## Sus scrofa SERPINB10 (Serpin B10)

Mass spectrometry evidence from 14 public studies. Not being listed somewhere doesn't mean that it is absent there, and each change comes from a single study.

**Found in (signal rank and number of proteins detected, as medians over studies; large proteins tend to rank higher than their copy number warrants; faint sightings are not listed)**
  airway leukocytes; #110 of 2400 (1 study)
  pancreatic ductal organoids; #320 of 8300 (1 study)
  ileal contents; #97 of 270 (1 study)
  lung; #380 of 2800 (2 studies, 360 to 400)
  blood plasma; #260 of 1000 (1 study)
  peripheral blood mononuclear cells; #540 of 2800 (1 study)
  lung upper lobe; #920 of 2900 (1 study)
  lung lower lobe; #1000 of 3200 (1 study)
  lung; #1300 of 4200 (2 studies, 1200 to 1400)
  endometrium; #2600 of 5100 (1 study)
  liver; #3200 of 5600 (1 study)
  left atrium; #3100 of 5200 (1 study)
  right atrium; #3500 of 5200 (1 study)

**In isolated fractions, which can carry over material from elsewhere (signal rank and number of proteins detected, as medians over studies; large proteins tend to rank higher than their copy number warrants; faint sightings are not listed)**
  blood serum, depleted of abundant proteins; #100 of 390 (1 study)

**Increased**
  endpoint after lavage and harmful ventilation vs before injury, in lung biopsies of anaesthetised Yorkshire pigs: 3.8× (n=2)
  Duchenne muscular dystrophy model (DMD exon 52 deletion) vs wild type, in skeletal muscle (tibialis cranialis) of 3.5-month-old pigs: quantified only in DMD (n=3)